Glucosamine-6-phosphate isomerase (PLEOSDRAFT_1096996), Pleurotus ostreatus

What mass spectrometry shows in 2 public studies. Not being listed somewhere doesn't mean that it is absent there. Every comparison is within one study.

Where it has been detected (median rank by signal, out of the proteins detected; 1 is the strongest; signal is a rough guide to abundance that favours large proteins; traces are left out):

  cultured cells	#420 of 3500 (2 studies, 160 to 670)

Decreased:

  Pleurotus ostreatus mycelium grown in submerged culture | xylose only vs glucose only as carbon source | 6.8× (n=2)
  Pleurotus ostreatus mycelium grown in submerged culture | 30% glucose/70% xylose vs glucose only as carbon source | 2.8× (n=2)